# ITGB4 – Integrin beta, Canis lupus

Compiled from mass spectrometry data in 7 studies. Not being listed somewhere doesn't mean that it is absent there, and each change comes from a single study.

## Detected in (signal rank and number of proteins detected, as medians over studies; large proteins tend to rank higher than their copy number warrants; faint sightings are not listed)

- mammary tumor | #370 of 2000 (1 study)
- endothelial colony-forming cells | #1100 of 7200 (1 study)

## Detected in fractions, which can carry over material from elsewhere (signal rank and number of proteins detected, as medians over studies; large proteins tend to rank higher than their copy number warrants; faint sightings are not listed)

- MDCK cells, extracellular vesicles | #230 of 780 (1 study)
- cecum, mucus | #450 of 2700 (1 study)
- proximal colon, mucus | #680 of 3200 (1 study)
- distal colon, mucus | #740 of 3600 (1 study)
- ileum, mucus | #750 of 3100 (1 study)
- dog uterine stromal cells, extracellular vesicles | #630 of 2200 (1 study)
- jejunum, mucus | #800 of 3500 (1 study)
- duodenum, mucus | #790 of 3300 (1 study)

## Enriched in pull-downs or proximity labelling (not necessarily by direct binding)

- OSBP-TurboID vs wild-type cells without TurboID [streptavidin pull-downs from canine MDCK cells stably expressing OSBP-TurboID-HA vs streptavidin pull-downs from wild-type canine MDCK cells without TurboID]: 3.8-fold (n=3)
- Pals1-APEX2-EGFP with H2O2 (0 min) vs no-peroxide control [streptavidin pull-downs of APEX2 proximity-labelled proteins from MDCK-II cells]: 9.3-fold (n=3)